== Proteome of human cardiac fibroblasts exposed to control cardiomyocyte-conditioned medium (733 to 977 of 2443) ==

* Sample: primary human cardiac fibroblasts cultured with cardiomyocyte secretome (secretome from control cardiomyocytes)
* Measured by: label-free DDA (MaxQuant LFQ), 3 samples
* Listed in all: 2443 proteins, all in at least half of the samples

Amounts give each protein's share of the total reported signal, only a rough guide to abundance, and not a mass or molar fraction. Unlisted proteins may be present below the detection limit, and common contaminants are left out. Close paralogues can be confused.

733. NPC2 NPC intracellular cholesterol transporter 2; 160 ppm
734. PAK2 Serine/threonine-protein kinase PAK 2; 160 ppm
735. PGRMC2 Membrane-associated progesterone receptor component 2; 160 ppm
736. DDX5 Probable ATP-dependent RNA helicase DDX5; 160 ppm
737. DPP4 Dipeptidyl peptidase 4; 160 ppm
738. AK1 Adenylate kinase isoenzyme 1; 160 ppm
739. PDHB Pyruvate dehydrogenase E1 component subunit beta, mitochondrial; 160 ppm
740. BCAP31 B-cell receptor-associated protein 31; 160 ppm
741. MAT2A S-adenosylmethionine synthase isoform type-2; 160 ppm
742. YBX3 Y-box-binding protein 3; 160 ppm
743. DNAJC13 DnaJ homolog subfamily C member 13; 160 ppm
744. ANXA7 Annexin A7; 160 ppm
745. VPS26A Vacuolar protein sorting-associated protein 26A; 160 ppm
746. LAMB1 Laminin subunit beta-1; 160 ppm
747. GSTK1 Glutathione S-transferase kappa 1; 160 ppm
748. ELAVL1 ELAV-like protein 1; 160 ppm
749. RECQL ATP-dependent DNA helicase Q1; 160 ppm
750. IFI16 Gamma-interferon-inducible protein 16; 160 ppm
751. EIF4A2 Eukaryotic initiation factor 4A-II; 160 ppm
752. SWAP70 Switch-associated protein 70; 160 ppm
753. CTNND1 Catenin delta-1; 160 ppm
754. IARS2 Isoleucine--tRNA ligase, mitochondrial; 160 ppm
755. S100A13 Protein S100-A13; 160 ppm
756. PSMD5 26S proteasome non-ATPase regulatory subunit 5; 160 ppm
757. CPNE3 Copine-3; 160 ppm
758. RDX Radixin; 160 ppm
759. OTUB1 Ubiquitin thioesterase OTUB1; 150 ppm
760. EML4 Echinoderm microtubule-associated protein-like 4; 150 ppm
761. SERPINE2 Glia-derived nexin; 150 ppm
762. DHX15 ATP-dependent RNA helicase DHX15; 150 ppm
763. CAPG Macrophage-capping protein; 150 ppm
764. RAI14 Ankycorbin; 150 ppm
765. PTGR1 Prostaglandin reductase 1; 150 ppm
766. NOMO2/NOMO3 BOS complex subunit NOMO2; 150 ppm
767. TXNL1 Thioredoxin-like protein 1; 150 ppm
768. PRPF19 Pre-mRNA-processing factor 19; 150 ppm
769. GART Trifunctional purine biosynthetic protein adenosine-3; 150 ppm
770. PEDS1-UBE2V1 HCG2044781; 150 ppm
771. HMGA1 High mobility group protein HMG-I/HMG-Y; 150 ppm
772. RO60 RNA-binding protein RO60; 150 ppm
773. HSD17B12 Very-long-chain 3-oxoacyl-CoA reductase; 150 ppm
774. H1-2 Histone H1.2; 150 ppm
775. TNPO1 Transportin-1; 150 ppm
776. PREP Prolyl endopeptidase; 150 ppm
777. PDIA5 Protein disulfide-isomerase A5; 150 ppm
778. EIF3G Eukaryotic translation initiation factor 3 subunit G; 150 ppm
779. LPP Lipoma-preferred partner; 150 ppm
780. FAU Ubiquitin-like FUBI-ribosomal protein eS30 fusion protein; 150 ppm
781. YWHAQ 14-3-3 protein theta; 150 ppm
782. ATP1B3 Sodium/potassium-transporting ATPase subunit beta-3; 150 ppm
783. EIF4A3 Eukaryotic initiation factor 4A-III; 150 ppm
784. AP3B1 AP-3 complex subunit beta-1; 150 ppm
785. DLD Dihydrolipoyl dehydrogenase, mitochondrial; 150 ppm
786. UPF1 Regulator of nonsense transcripts 1; 150 ppm
787. HSPH1 Heat shock protein 105 kDa; 150 ppm
788. EWSR1 RNA-binding protein EWS; 150 ppm
789. DNAJB11 DnaJ homolog subfamily B member 11; 150 ppm
790. SH3BGRL Adapter SH3BGRL; 140 ppm
791. FTH1 Ferritin heavy chain; 140 ppm
792. PEPD Xaa-Pro dipeptidase; 140 ppm
793. CD59 CD59 glycoprotein; 140 ppm
794. AK2 Adenylate kinase 2, mitochondrial; 140 ppm
795. ENG Endoglin; 140 ppm
796. GPX8 Probable glutathione peroxidase 8; 140 ppm
797. MMP2 72 kDa type IV collagenase; 140 ppm
798. NSF Vesicle-fusing ATPase; 140 ppm
799. GSS Glutathione synthetase; 140 ppm
800. EIF3E Eukaryotic translation initiation factor 3 subunit E; 140 ppm
801. ARHGDIB Rho GDP-dissociation inhibitor 2; 140 ppm
802. HP1BP3 Heterochromatin protein 1-binding protein 3; 140 ppm
803. ALYREF THO complex subunit 4; 140 ppm
804. PAPSS2 Bifunctional 3'-phosphoadenosine 5'-phosphosulfate synthase 2; 140 ppm
805. MTCH2 Mitochondrial carrier homolog 2; 140 ppm
806. MYO1B Unconventional myosin-Ib; 140 ppm
807. PTK7 Inactive tyrosine-protein kinase 7; 140 ppm
808. RNPEP Aminopeptidase B; 140 ppm
809. PRCP Lysosomal Pro-X carboxypeptidase; 140 ppm
810. SLC25A11 Mitochondrial 2-oxoglutarate/malate carrier protein; 140 ppm
811. TPR Nucleoprotein TPR; 140 ppm
812. MIF Macrophage migration inhibitory factor; 140 ppm
813. RANBP1 Ran-specific GTPase-activating protein; 140 ppm
814. ERGIC1 Endoplasmic reticulum-Golgi intermediate compartment protein 1; 140 ppm
815. NOP56 Nucleolar protein 56; 140 ppm
816. LRPAP1 Alpha-2-macroglobulin receptor-associated protein; 140 ppm
817. TXNDC17 Thioredoxin domain-containing protein 17; 140 ppm
818. AHSA1 Activator of 90 kDa heat shock protein ATPase homolog 1; 140 ppm
819. FARSB Phenylalanine--tRNA ligase beta subunit; 140 ppm
820. PTX3 Pentraxin-related protein PTX3; 140 ppm
821. ETF1 Eukaryotic peptide chain release factor subunit 1; 140 ppm
822. HNRNPH2 Heterogeneous nuclear ribonucleoprotein H2; 140 ppm
823. TPD52L2 Tumor protein D54; 140 ppm
824. CKB Creatine kinase B-type; 130 ppm
825. PICALM Phosphatidylinositol-binding clathrin assembly protein; 130 ppm
826. ERLIN2 Erlin-2; 130 ppm
827. PYCR1 Pyrroline-5-carboxylate reductase 1, mitochondrial; 130 ppm
828. TWF1 Twinfilin-1; 130 ppm
829. LONP1 Lon protease homolog, mitochondrial; 130 ppm
830. SUB1 Activated RNA polymerase II transcriptional coactivator p15; 130 ppm
831. CAMK2D Calcium/calmodulin-dependent protein kinase type II subunit delta; 130 ppm
832. PON2 Serum paraoxonase/arylesterase 2; 130 ppm
833. PRKAR1A cAMP-dependent protein kinase type I-alpha regulatory subunit; 130 ppm
834. ACAT2 Acetyl-CoA acetyltransferase, cytosolic; 130 ppm
835. SFRP1 Secreted frizzled-related protein 1; 130 ppm
836. EIF5B Eukaryotic translation initiation factor 5B; 130 ppm
837. ATP6V1B2 V-type proton ATPase subunit B, brain isoform; 130 ppm
838. ALDH1B1 Aldehyde dehydrogenase X, mitochondrial; 130 ppm
839. RPL32 Large ribosomal subunit protein eL32; 130 ppm
840. CPT1A Carnitine O-palmitoyltransferase 1, liver isoform; 130 ppm
841. CNN1 Calponin-1; 130 ppm, seen in 2 of 3
842. PPP2CB Serine/threonine-protein phosphatase 2A catalytic subunit beta isoform; 130 ppm
843. DDX6 Probable ATP-dependent RNA helicase DDX6; 130 ppm
844. EIF1 Eukaryotic translation initiation factor 1; 130 ppm
845. COL18A1 Collagen alpha-1(XVIII) chain; 130 ppm
846. EFTUD2 116 kDa U5 small nuclear ribonucleoprotein component; 130 ppm
847. GLOD4 Glyoxalase domain-containing protein 4; 130 ppm
848. BAX Apoptosis regulator BAX; 130 ppm
849. DYNLL1 Dynein light chain 1, cytoplasmic; 130 ppm
850. SRP68 Signal recognition particle subunit SRP68; 130 ppm
851. CAVIN3 Caveolae-associated protein 3; 130 ppm
852. COPS4 COP9 signalosome complex subunit 4; 130 ppm
853. ARPC1B Actin-related protein 2/3 complex subunit 1B; 130 ppm
854. VAPA Vesicle-associated membrane protein-associated protein A; 130 ppm
855. GJA1 Gap junction alpha-1 protein; 130 ppm
856. HSP90AB2P Putative heat shock protein HSP 90-beta 2; 130 ppm
857. EIF6 Eukaryotic translation initiation factor 6; 130 ppm
858. CBX3 Chromobox protein homolog 3; 120 ppm
859. HEXA Beta-hexosaminidase subunit alpha; 120 ppm
860. ABCE1 ATP-binding cassette sub-family E member 1; 120 ppm
861. PLBD2 Putative phospholipase B-like 2; 120 ppm
862. TMX3 Protein disulfide-isomerase TMX3; 120 ppm
863. IDH2 Isocitrate dehydrogenase [NADP], mitochondrial; 120 ppm
864. SNX1 Sorting nexin-1; 120 ppm
865. UBE2N Ubiquitin-conjugating enzyme E2 N; 120 ppm
866. AP3D1 AP-3 complex subunit delta-1; 120 ppm
867. MAP2K2 Dual specificity mitogen-activated protein kinase kinase 2; 120 ppm
868. MLEC Malectin; 120 ppm
869. PARP1 Poly [ADP-ribose] polymerase 1; 120 ppm
870. HNRNPA0 Heterogeneous nuclear ribonucleoprotein A0; 120 ppm
871. DDT/DDTL D-dopachrome decarboxylase; 120 ppm
872. SH3GL1 Endophilin-A2; 120 ppm
873. PPP1CB Serine/threonine-protein phosphatase PP1-beta catalytic subunit; 120 ppm
874. RPL37A Large ribosomal subunit protein eL43; 120 ppm, seen in 2 of 3
875. ATP5MG ATP synthase F(0) complex subunit g, mitochondrial; 120 ppm
876. SELENBP1 Methanethiol oxidase; 120 ppm
877. NAPA Alpha-soluble NSF attachment protein; 120 ppm
878. ACBD3 Golgi resident protein GCP60; 120 ppm
879. CCDC80 Coiled-coil domain-containing protein 80; 120 ppm
880. EIF3H Eukaryotic translation initiation factor 3 subunit H; 120 ppm
881. RALY RNA-binding protein Raly; 120 ppm
882. FARSA Phenylalanine--tRNA ligase alpha subunit; 120 ppm
883. ITGA5 Integrin alpha-5; 120 ppm
884. PITPNB Phosphatidylinositol transfer protein beta isoform; 120 ppm
885. SVIL Supervillin; 120 ppm
886. PSMD8 26S proteasome non-ATPase regulatory subunit 8; 120 ppm
887. AGPS Alkyldihydroxyacetonephosphate synthase, peroxisomal; 120 ppm
888. NSFL1C NSFL1 cofactor p47; 120 ppm
889. GSTT2B/GSTT2 Glutathione S-transferase theta-2B; 120 ppm
890. SRSF7 Serine/arginine-rich splicing factor 7; 120 ppm
891. ACOT9 Acyl-coenzyme A thioesterase 9, mitochondrial; 120 ppm
892. GSR Glutathione reductase, mitochondrial; 120 ppm
893. PSME2 Proteasome activator complex subunit 2; 120 ppm
894. FLOT2 Flotillin-2; 110 ppm
895. TFG Protein TFG; 110 ppm
896. TM9SF2 Transmembrane 9 superfamily member 2; 110 ppm
897. EIF4G2 Eukaryotic translation initiation factor 4 gamma 2; 110 ppm
898. GOT1 Aspartate aminotransferase, cytoplasmic; 110 ppm
899. GFUS GDP-L-fucose synthase; 110 ppm
900. DNAJC3 DnaJ homolog subfamily C member 3; 110 ppm
901. APEH Acylamino-acid-releasing enzyme; 110 ppm
902. HNRNPUL1 Heterogeneous nuclear ribonucleoprotein U-like protein 1; 110 ppm
903. ARF6 ADP-ribosylation factor 6; 110 ppm
904. GSPT1 Eukaryotic peptide chain release factor GTP-binding subunit ERF3A; 110 ppm
905. ANP32B Acidic leucine-rich nuclear phosphoprotein 32 family member B; 110 ppm
906. MAGED2 Melanoma-associated antigen D2; 110 ppm
907. HIBADH 3-hydroxyisobutyrate dehydrogenase, mitochondrial; 110 ppm
908. STMN1 Stathmin; 110 ppm
909. SRSF2 Serine/arginine-rich splicing factor 2; 110 ppm
910. CYFIP1 Cytoplasmic FMR1-interacting protein 1; 110 ppm
911. SUCLG2 Succinate--CoA ligase [GDP-forming] subunit beta, mitochondrial; 110 ppm
912. PYGL Glycogen phosphorylase, liver form; 110 ppm
913. MAN2B1 Lysosomal alpha-mannosidase; 110 ppm
914. ACSL3 Fatty acid CoA ligase Acsl3; 110 ppm
915. ECH1 Delta(3,5)-Delta(2,4)-dienoyl-CoA isomerase, mitochondrial; 110 ppm
916. KLC1 Kinesin light chain 1; 110 ppm
917. RAB10 Ras-related protein Rab-10; 110 ppm
918. ETHE1 Persulfide dioxygenase ETHE1, mitochondrial; 110 ppm
919. SRP72 Signal recognition particle subunit SRP72; 110 ppm
920. P3H3 Prolyl 3-hydroxylase 3; 110 ppm
921. SDCBP Syntenin-1; 110 ppm
922. ASS1 Argininosuccinate synthase; 110 ppm
923. EIF3M Eukaryotic translation initiation factor 3 subunit M; 110 ppm
924. TCIRG1 V-type proton ATPase 116 kDa subunit a 3; 110 ppm
925. INF2 Inverted formin-2; 110 ppm
926. VPS29 Vacuolar protein sorting-associated protein 29; 110 ppm
927. BTF3L4 Transcription factor BTF3 homolog 4; 110 ppm
928. NUP205 Nuclear pore complex protein Nup205; 110 ppm
929. SEC23IP SEC23-interacting protein; 110 ppm
930. NUDT5 ADP-sugar pyrophosphatase; 110 ppm
931. PSMB2 Proteasome subunit beta type-2; 110 ppm
932. CSDE1 Cold shock domain-containing protein E1; 110 ppm
933. STT3B Dolichyl-diphosphooligosaccharide--protein glycosyltransferase subunit STT3B; 110 ppm
934. ATP6V1E1 V-type proton ATPase subunit E 1; 110 ppm
935. ARL3 ADP-ribosylation factor-like protein 3; 110 ppm
936. PPP1R7 Protein phosphatase 1 regulatory subunit 7; 110 ppm
937. FKBP4 Peptidyl-prolyl cis-trans isomerase FKBP4; 100 ppm
938. NOP58 Nucleolar protein 58; 100 ppm
939. HNRNPH3 Heterogeneous nuclear ribonucleoprotein H3; 100 ppm
940. TOR1AIP1 Torsin-1A-interacting protein 1; 100 ppm
941. PRRC1 Protein PRRC1; 100 ppm
942. NAGLU Alpha-N-acetylglucosaminidase; 100 ppm
943. STX12 Syntaxin-12; 100 ppm
944. PPP2R2A Serine/threonine-protein phosphatase 2A 55 kDa regulatory subunit B alpha isoform; 100 ppm
945. IGF2R Cation-independent mannose-6-phosphate receptor; 100 ppm
946. COPS5 COP9 signalosome complex subunit 5; 100 ppm
947. ATAD3A ATPase family AAA domain-containing protein 3A; 100 ppm
948. EIF1AX Eukaryotic translation initiation factor 1A, X-chromosomal; 100 ppm
949. MMP14 Matrix metalloproteinase-14; 100 ppm
950. SPCS2 Signal peptidase complex subunit 2; 100 ppm
951. PSMB7 Proteasome subunit beta type-7; 100 ppm, seen in 2 of 3
952. AP2A2 AP-2 complex subunit alpha-2; 100 ppm
953. MGST3 Glutathione S-transferase 3, mitochondrial; 100 ppm
954. BAG3 BAG family molecular chaperone regulator 3; 100 ppm
955. SBDS Ribosome maturation protein SBDS; 100 ppm
956. STOML2 Stomatin-like protein 2, mitochondrial; 100 ppm
957. PDXK Pyridoxal kinase; 100 ppm
958. SUN2 SUN domain-containing protein 2; 100 ppm
959. TNS3 Tensin-3; 100 ppm
960. ABCF1 ATP-binding cassette sub-family F member 1; 100 ppm
961. SRPRB Signal recognition particle receptor subunit beta; 100 ppm
962. LIMS4 LIM and senescent cell antigen-like-containing domain protein; 100 ppm
963. CYCS Cytochrome c; 100 ppm
964. NCLN BOS complex subunit NCLN; 100 ppm
965. HM13 Signal peptide peptidase; 100 ppm
966. DDX19A/DDX19B ATP-dependent RNA helicase DDX19A; 100 ppm
967. COPS2 COP9 signalosome complex subunit 2; 100 ppm
968. RBM14 RNA-binding protein 14; 100 ppm
969. UBR4 E3 ubiquitin-protein ligase UBR4; 100 ppm
970. SNRPD2 Small nuclear ribonucleoprotein Sm D2; 100 ppm
971. SNRPN/SNRPB Small nuclear ribonucleoprotein-associated protein N; 100 ppm
972. ACSL1 Long-chain-fatty-acid--CoA ligase 1; 99 ppm
973. CDH2 Cadherin-2; 99 ppm
974. FXR1 RNA-binding protein FXR1; 99 ppm
975. GET3 ATPase GET3; 99 ppm
976. HDAC6 Protein deacetylase HDAC6; 98 ppm, seen in 2 of 3
977. ITGA11 Integrin alpha-11; 98 ppm